== CDK5RAP3 (CDK5 regulatory subunit-associated protein 3) in Homo sapiens (entries 1 to 283 of 851) ==

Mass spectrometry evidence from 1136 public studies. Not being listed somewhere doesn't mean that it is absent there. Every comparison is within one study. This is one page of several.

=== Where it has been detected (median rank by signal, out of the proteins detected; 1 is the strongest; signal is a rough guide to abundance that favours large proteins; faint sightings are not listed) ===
bone marrow plasma cells: rank 370 of 4900 (2 studies, 270 to 480)
blastocyst: rank 510 of 5800 (1 study)
proximal tubular epithelial cells: rank 590 of 6400 (1 study)
TIG-3 cells: rank 650 of 6700 (1 study)
MCF7 and T47D cells: rank 710 of 7400 (1 study)
intestine: rank 460 of 2600 (1 study)
exocrine pancreas: rank 710 of 5800 (2 studies, 620 to 800)
pancreatic tumor: rank 840 of 7600 (3 studies, 840 to 1600)
pericytes (Homo sapiens with Severe acute respiratory syndrome coronavirus 2): rank 780 of 6500 (1 study)
pericytes (Homo sapiens with Human immunodeficiency virus 1 with Severe acute respiratory syndrome coronavirus 2): rank 790 of 6500 (1 study)
nasal mucosa: rank 620 of 4000 (1 study)
N/TERT-1 keratinocytes: rank 890 of 6900 (1 study)
TT cells: rank 990 of 8100 (1 study)
pancreas: rank 680 of 3600 (6 studies, 580 to 1400)
MRC-5 cells (Homo sapiens with Simian adenovirus Y25 with Severe acute respiratory syndrome coronavirus 2): rank 900 of 5900 (1 study)
pleura: rank 880 of 5500 (1 study)
MRC-5 cells: rank 910 of 5900 (1 study)
cartilage chondrocytes: rank 670 of 3100 (1 study)
THP-1 macrophages (Homo sapiens with Vaccinia virus): rank 1000 of 7200 (1 study)
midbrain organoids: rank 990 of 6300 (1 study)
HBLAK cells: rank 620 of 2400 (1 study)
pancreatic duct-like organoids: rank 910 of 5200 (2 studies, 810 to 1000)
hematopoietic stem cells: rank 770 of 3500 (1 study)
SU.86.86 cells: rank 1200 of 7900 (1 study)
GSC456 glioblastoma stem cells: rank 1100 of 7000 (1 study)
testis: rank 1000 of 5700 (1 study)
NCI-H660 cells: rank 1300 of 9500 (1 study)
mammary xenograft tumor (Homo sapiens with Mus musculus): rank 1200 of 8100 (1 study)
SW1710 cells: rank 690 of 2500 (1 study)
cultured cancer cells: rank 1300 of 8300 (1 study)
A549-hACE2 cells: rank 1100 of 6700 (1 study)
A549-hACE2 cells (Homo sapiens with Severe acute respiratory syndrome coronavirus 2): rank 1100 of 6700 (1 study)
intestinal epithelial cell monolayers: rank 1000 of 5500 (1 study)
AMO-1 cells: rank 1000 of 5300 (1 study)
pericytes: rank 1100 of 6500 (1 study)
A549 cells (Homo sapiens with Simian adenovirus Y25 with Severe acute respiratory syndrome coronavirus 2): rank 1100 of 6400 (1 study)
OCI-Ly1 cells: rank 1300 of 7900 (1 study)
iPSC-derived neuronal cells: rank 1300 of 7600 (1 study)
synovial membrane: rank 1200 of 7000 (1 study)
imBMEP-A cells: rank 860 of 3500 (1 study)
HFFF-TERT fibroblasts (Homo sapiens with human cytomegalovirus): rank 1100 of 5800 (1 study)
skin-derived mast cells: rank 940 of 4100 (1 study)
prostate tumor orthograft (Homo sapiens with Mus musculus): rank 800 of 3000 (1 study)
iPSC-derived neural cells: rank 1400 of 8300 (1 study)
HMy2.C1R cells: rank 1300 of 7700 (1 study)
LNCaP AI cells: rank 1200 of 6700 (1 study)
cervical squamous cell carcinoma cells: rank 1200 of 6300 (1 study)
astrocytes (Homo sapiens with Human immunodeficiency virus 1 with Severe acute respiratory syndrome coronavirus 2): rank 1100 of 5600 (1 study)
MCF7-TR cells: rank 850 of 3100 (1 study)
BJ fibroblasts: rank 760 of 2500 (1 study)
kidney tubulointerstitium: rank 1300 of 6800 (1 study)
Hep3B2.1-7 cells: rank 1300 of 6600 (1 study)
prostate: rank 1100 of 4700 (2 studies, 920 to 1200)
LS180 cells: rank 1600 of 11000 (1 study)
B cells: rank 1100 of 4900 (2 studies, 980 to 1200)
T2 cells: rank 1100 of 4700 (1 study)
astrocytes (Homo sapiens with Severe acute respiratory syndrome coronavirus 2): rank 1200 of 5600 (1 study)
neural progenitor cells: rank 1300 of 6500 (4 studies, 380 to 2000)
bile duct: rank 1100 of 4600 (1 study)
jejunal enterocytes: rank 1300 of 6200 (1 study)
SNU-C5 cells (Homo sapiens with Escherichia coli): rank 1500 of 9100 (1 study)
mitral valve: rank 880 of 3000 (1 study)
gastric cancer cell lines: rank 1400 of 7500 (1 study)
NUGC-4 cells: rank 780 of 2300 (1 study)
hepatic stellate cells: rank 1300 of 6400 (1 study)
cholangiocytes: rank 1400 of 7500 (1 study)
LNCaP cells: rank 1300 of 6000 (7 studies, 720 to 2000)
SNU-C5 cells: rank 1500 of 8000 (1 study)
iris: rank 860 of 2800 (1 study)
MM.1S cells: rank 1200 of 5600 (8 studies, middle half 1100 to 1600)
Merkel cell carcinoma xenograft tumor (Homo sapiens with Mus musculus): rank 1700 of 11000 (1 study)
pancreatic islets: rank 1100 of 4700 (3 studies, 860 to 1300)
lentoid bodies: rank 1600 of 8700 (1 study)
cultured adipocytes: rank 1300 of 6000 (1 study)
VM-Cub-1 cells: rank 820 of 2400 (1 study)
OVCAR-3 cells: rank 1400 of 7300 (3 studies, 1200 to 2600)
skin organoid epidermis: rank 1400 of 7100 (1 study)
KMS-34 cells: rank 1200 of 4700 (1 study)
Hs 578T cells: rank 1300 of 5600 (2 studies, 900 to 1600)
enteroids: rank 1400 of 6300 (1 study)
osteoblasts: rank 1400 of 7100 (1 study)
bronchoalveolar lavage fluid: rank 1200 of 4600 (1 study)
placenta barrier model: rank 1400 of 7000 (1 study)
memory T cells: rank 1300 of 5500 (1 study)
SNU-423 cells: rank 1400 of 6600 (1 study)
T47D cells: rank 1100 of 4300 (8 studies, middle half 1100 to 1200)
exocrine pancreas parenchyma: rank 860 of 2500 (1 study)
fibroblasts (Homo sapiens with Human betaherpesvirus 5): rank 1400 of 6900 (1 study)
MEL202 R625G-DEG cells: rank 1600 of 7900 (1 study)
RERF-LC-KJ cells: rank 1000 of 3300 (1 study)
NCI-H1568 cells: rank 1500 of 7200 (1 study)
LS1034 cells: rank 1600 of 7900 (1 study)
HFF-1 cells (Homo sapiens with Human betaherpesvirus 5): rank 1200 of 5100 (1 study)
PSN1 cells: rank 1700 of 8900 (1 study)
mesangial cells: rank 1500 of 6800 (1 study)
PEO1 cells: rank 1400 of 6300 (1 study)
valve interstitial cells: rank 1500 of 7600 (1 study)
prostate cancer cells: rank 1500 of 7100 (3 studies, 400 to 1800)
WM239A cells: rank 1500 of 7200 (1 study)
cancer-associated fibroblasts: rank 1500 of 6700 (2 studies, 1300 to 1700)
bone marrow mesenchymal stromal cells: rank 1200 of 4800 (2 studies, 1000 to 1500)
circulating osteoprogenitor cells: rank 960 of 2900 (1 study)
nasal epithelium ALI culture: rank 1200 of 4300 (1 study)
hTERT RPE-1 cells: rank 1600 of 7800 (2 studies, 1400 to 1800)
intestinal organoid monolayers (Homo sapiens with microbial community): rank 1400 of 6300 (1 study)
451Lu cells: rank 1100 of 4000 (1 study)
NALM-6 cells: rank 1600 of 8100 (1 study)
HFFF-TERT fibroblasts: rank 1500 of 6900 (2 studies, 980 to 2100)
KM12 cells: rank 1400 of 5500 (2 studies, 1200 to 1500)
fibroblasts (Homo sapiens with Murine respirovirus): rank 1600 of 7300 (1 study)
SGBS preadipocytes: rank 940 of 2600 (1 study)
adipose tissue mast cells: rank 1000 of 3000 (1 study)
white matter: rank 1500 of 6900 (1 study)
CD4+CCR6+ T cells: rank 1300 of 5000 (1 study)
BE(2)-C cells: rank 1600 of 7400 (1 study)
Tig120 fibroblasts: rank 1100 of 3500 (1 study)
chronic lymphocytic leukemia cells: rank 1200 of 3800 (3 studies, 950 to 1500)
SK-MEL-28 cells: rank 1600 of 7000 (2 studies, 1300 to 1800)
HFFF-TERT fibroblasts (Homo sapiens with Vaccinia virus): rank 1600 of 6900 (2 studies, 1000 to 2100)
1411H cells: rank 860 of 2100 (1 study)
BJ-5ta cells: rank 1500 of 6400 (1 study)
nasal epithelium ALI culture (Homo sapiens with Severe acute respiratory syndrome coronavirus 2): rank 1200 of 4300 (1 study)
EBC-1 cells: rank 1300 of 5000 (2 studies, 570 to 2100)
1BR3-hTERT cells: rank 1600 of 7400 (1 study)
esophagus: rank 1400 of 5800 (3 studies, 1400 to 1800)
induced hepatocytes: rank 1500 of 5900 (1 study)
Ishikawa cells: rank 1400 of 5400 (2 studies, 1300 to 1500)
renal proximal tubular epithelial cells: rank 1700 of 7500 (1 study)
brain organoids (Homo sapiens with Oropouche virus): rank 1400 of 5200 (1 study)
H1299 cells: rank 1600 of 7300 (3 studies, 1100 to 2600)
KYSE-270 cells: rank 1700 of 8300 (1 study)
H441 cells: rank 1700 of 7600 (3 studies, 1500 to 3000)
NCI-H929 cells: rank 1800 of 8500 (1 study)
pancreatic neuroendocrine neoplasm: rank 1600 of 7000 (1 study)
CD8+ CAR-T cells: rank 1500 of 6400 (1 study)
skin mast cells: rank 1000 of 2900 (1 study)
CD4+ T cells: rank 1400 of 5200 (4 studies, 960 to 1700)
KM12L4a cells: rank 1500 of 5600 (1 study)
naive T cells: rank 1400 of 5400 (1 study)
renal proximal tubular epithelial cells (Homo sapiens with BK polyomavirus): rank 1700 of 7500 (1 study)
lymphoblastoid cells: rank 1200 of 3600 (2 studies, 1100 to 1200)
HSMM-C3 cells: rank 1300 of 4100 (1 study)
Huh7 cells (Homo sapiens with MERS coronavirus): rank 1600 of 6900 (1 study)
MUTZ-3 cells: rank 1300 of 4200 (1 study)
kidney tubular epithelial cells: rank 1900 of 9200 (1 study)
bone marrow stromal stem cells: rank 1200 of 3700 (1 study)
MOLM-13 cells: rank 1700 of 7600 (2 studies, 1400 to 2100)
monocyte-derived macrophages: rank 1300 of 4300 (9 studies, middle half 1100 to 1500)
A431 cells: rank 1800 of 7900 (3 studies, 1700 to 3200)
articular chondrocytes: rank 1700 of 7200 (1 study)
liver sinusoidal endothelial cells: rank 1600 of 6800 (1 study)
iPSC-derived cardiac cells: rank 1600 of 6800 (1 study)
adipose-derived stem cells: rank 1100 of 3100 (1 study)
OV231 cells: rank 1700 of 7200 (1 study)
interventricular septum: rank 1500 of 5400 (1 study)
synovial fibroblasts: rank 1300 of 4100 (2 studies, 1100 to 1500)
low-grade serous ovarian cancer cells: rank 1200 of 3400 (1 study)
iPSC-derived cardioids: rank 1400 of 4600 (1 study)
low-density neutrophils: rank 1100 of 3200 (1 study)
peripheral blood mononuclear cells: rank 1600 of 6100 (4 studies, 900 to 1700)
bone marrow mesenchymal progenitor cells: rank 1200 of 3500 (1 study)
THP-1 macrophages: rank 1400 of 4800 (8 studies, middle half 1100 to 1900)
glioma stem cells: rank 1700 of 7000 (3 studies, 1400 to 2500)
mesenchymal stem cells: rank 1400 of 4800 (4 studies, 1200 to 1700)
adrenal gland: rank 1700 of 6900 (2 studies, 1400 to 2000)
liver: rank 1400 of 4700 (20 studies, middle half 1100 to 1600)
honeycomb cyst airway: rank 1200 of 3500 (1 study)
bone marrow mesenchymal stem cells: rank 1500 of 5500 (2 studies, 1300 to 1800)
U-87 MG cells: rank 1800 of 7400 (3 studies, 1500 to 2000)
RS4;11 cells: rank 1600 of 5800 (1 study)
hTERT-BJ-5ta fibroblasts: rank 990 of 2300 (1 study)
CD34+ hematopoietic stem/progenitor cells: rank 1700 of 7000 (1 study)
cortical organoids: rank 1400 of 4900 (4 studies, 1300 to 3500)
colon goblet cells: rank 1700 of 6800 (1 study)
iPSC-derived astrocytes: rank 1700 of 6800 (4 studies, 780 to 2600)
urothelial cells (Homo sapiens with BK polyomavirus): rank 1800 of 7500 (1 study)
Expi293F cells: rank 1200 of 3400 (1 study)
BeWo b30 cells: rank 1300 of 4000 (1 study)
gingival epithelial cells: rank 710 of 1100 (1 study)
craniopharyngioma: rank 1300 of 3600 (1 study)
urothelial cells: rank 1800 of 7500 (1 study)
BT-549 cells: rank 1800 of 7000 (3 studies, 1600 to 2300)
Ewing sarcoma xenograft tumors (Homo sapiens with Mus musculus): rank 1600 of 5600 (1 study)
MKL-1 cells (Homo sapiens with Merkel cell polyomavirus): rank 1300 of 3900 (1 study)
SK-N-BE(2) cells: rank 1700 of 6600 (2 studies, 1400 to 2000)
TEX cells: rank 1800 of 6800 (1 study)
A673 cells: rank 1600 of 5900 (2 studies, 1600 to 1700)
leukemic stem/progenitor cells: rank 1900 of 7800 (1 study)
breast: rank 1700 of 6600 (2 studies, 1600 to 1900)
SUM159PT cells: rank 1600 of 5600 (5 studies, 1400 to 2300)
coronary artery smooth muscle cells: rank 1300 of 3600 (2 studies, 1200 to 1300)
BT40 cells: rank 1500 of 4600 (1 study)
Calu-3 cells: rank 1900 of 7400 (2 studies, 1800 to 2000)
Huh7 cells: rank 1800 of 7300 (10 studies, middle half 1600 to 2400)
giant cell tumor of bone cells: rank 1800 of 7000 (1 study)
differentiated neural progenitor cells: rank 1700 of 5900 (1 study)
MCF-7 cells: rank 1700 of 5900 (23 studies, middle half 1400 to 2000)
patient-derived tumoroids: rank 1800 of 6600 (1 study)
skin tumor: rank 1800 of 6500 (1 study)
jejunal mucosa: rank 1800 of 6400 (1 study)
Kasumi-1 cells: rank 1500 of 4500 (2 studies, 700 to 2200)
ovarian carcinoma: rank 1500 of 4400 (1 study)
fibroblasts (Homo sapiens with human cytomegalovirus): rank 1800 of 6600 (1 study)
fibroblasts: rank 1700 of 5700 (6 studies, 1500 to 2100)
left ventricle myocardium: rank 1200 of 2800 (1 study)
PeTa cells: rank 1300 of 3700 (1 study)
glioblastoma cells: rank 1800 of 6400 (5 studies, 1100 to 3100)
iPSC-derived endothelial cells: rank 1800 of 6700 (1 study)
liver spheroids: rank 1700 of 5900 (1 study)
1321N1 cells: rank 2300 of 11000 (1 study)
iPSC-derived microglia: rank 1500 of 4800 (4 studies, 820 to 2100)
aortic endothelial cells: rank 1800 of 6100 (2 studies, 1200 to 2300)
HPNE cells: rank 1600 of 4900 (1 study)
COR-L24 cells: rank 2100 of 8500 (1 study)
U251 cells: rank 1700 of 5400 (3 studies, 1200 to 2500)
pancreatic cancer cells: rank 1900 of 7000 (2 studies, 1500 to 2300)
dermal lymphatic endothelial cells: rank 1500 of 4600 (1 study)
GP2d cells: rank 1800 of 6200 (1 study)
ABC-1 cells: rank 1300 of 3300 (1 study)
T-ALL cells: rank 1600 of 4800 (2 studies, 1000 to 2100)
hepatocytes: rank 1400 of 3500 (7 studies, 950 to 1800)
liver metastasis: rank 1900 of 7000 (1 study)
Flp-In 293 cells: rank 2000 of 7700 (1 study)
stem cell-derived islets: rank 1600 of 4700 (1 study)
ARPE-19 cells: rank 1900 of 6600 (2 studies, 1300 to 2400)
HCC1937 cells: rank 1500 of 4100 (1 study)
colon: rank 1500 of 4400 (7 studies, 1200 to 2200)
U2OS cells: rank 1800 of 5900 (16 studies, middle half 1600 to 2200)
iPSC-derived astrocytes (Homo sapiens with JC polyomavirus): rank 2000 of 7600 (1 study)
neural stem cells: rank 2100 of 8400 (2 studies, 1800 to 2400)
Calu-3 cells (Homo sapiens with Severe acute respiratory syndrome coronavirus 2): rank 2000 of 7400 (3 studies, 1600 to 2000)
OPM-2 cells: rank 2100 of 8100 (1 study)
tumor: rank 1800 of 6200 (1 study)
heart left ventricle: rank 1700 of 5500 (3 studies, 1600 to 2700)
BT-20 cells: rank 1800 of 6000 (2 studies, 1200 to 2400)
KM12SM cells: rank 1900 of 6700 (1 study)
SW1463 cells: rank 2200 of 8600 (1 study)
Ramos cells: rank 1700 of 5500 (4 studies, 1500 to 2700)
tonsil: rank 1600 of 5000 (1 study)
HMC3 cells: rank 2100 of 8100 (2 studies)
SaOS-2 cells: rank 1700 of 5400 (2 studies, 1100 to 2300)
MAST109 cells: rank 2200 of 8700 (1 study)
A-498 cells: rank 1700 of 5300 (2 studies, 1200 to 2300)
liver endothelial cells: rank 2200 of 8400 (1 study)
dermal fibroblasts: rank 1700 of 5300 (10 studies, middle half 1200 to 2000)
colorectal cancer organoids: rank 1900 of 6200 (3 studies, 1600 to 2000)
HepG2 cells: rank 1800 of 6000 (20 studies, middle half 1500 to 2500)
GAMG cells: rank 2000 of 7000 (2 studies, 1900 to 2000)
LP-1 cells: rank 2100 of 8100 (1 study)
endothelial colony forming cells: rank 2200 of 8300 (1 study)
Jurkat cells: rank 1800 of 5900 (18 studies, middle half 1500 to 2200)
mature monocyte-derived dendritic cells (Homo sapiens with human herpesvirus 1): rank 1500 of 3800 (1 study)
SKOV3-IP1 cells: rank 1900 of 6300 (1 study)
RPE1 cells: rank 1600 of 4600 (3 studies, 1400 to 1800)
CD3+ T cells: rank 1300 of 3100 (1 study)
iPSC-derived cardiomyocytes: rank 1900 of 6200 (5 studies, 960 to 2200)
Panc 10.05 cells: rank 1800 of 5500 (1 study)
bladder cancer cell lines: rank 1700 of 4900 (1 study)
ileum: rank 1400 of 3500 (1 study)
A549 cells (Homo sapiens with Human adenovirus C serotype 5): rank 1800 of 5600 (1 study)
RPMI-8226 cells: rank 1900 of 6200 (2 studies, 1000 to 2700)
lung: rank 1700 of 5300 (6 studies, 1500 to 2100)
Ewing sarcoma cells: rank 2100 of 7300 (1 study)
SW1990 cells: rank 2000 of 7000 (1 study)
U937 cells: rank 1800 of 5800 (5 studies, 1400 to 2900)
primary hepatocytes: rank 1800 of 5400 (2 studies, 1600 to 2000)
AML blasts: rank 1800 of 5800 (2 studies, 1700 to 2000)
peripheral blood leukocytes: rank 1500 of 4100 (1 study)
KM12C cells: rank 2000 of 6800 (1 study)
SCC-25 cells: rank 1400 of 3300 (1 study)
T-REx-293 cells: rank 2000 of 7100 (2 studies, 1800 to 2300)
placental villi: rank 1400 of 3200 (1 study)
cerebral organoids: rank 1800 of 5700 (8 studies, middle half 1400 to 2200)
SH-SY5Y cells: rank 2100 of 7500 (11 studies, middle half 1900 to 2700)
cytotrophoblast progenitor cells: rank 1300 of 2900 (1 study)
microglia: rank 2100 of 7200 (1 study)
Patu-T cells: rank 1300 of 2800 (1 study)
Mast97 cells: rank 2300 of 8700 (1 study)
SD-1 cells: rank 1800 of 5700 (1 study)
prefrontal cortex: rank 2300 of 8500 (1 study)
ovarian tumor: rank 2100 of 7300 (3 studies, 1500 to 2200)
2-cell embryo: rank 1900 of 6100 (1 study)
U1 cells (Homo sapiens with Human immunodeficiency virus 1): rank 2000 of 6400 (1 study)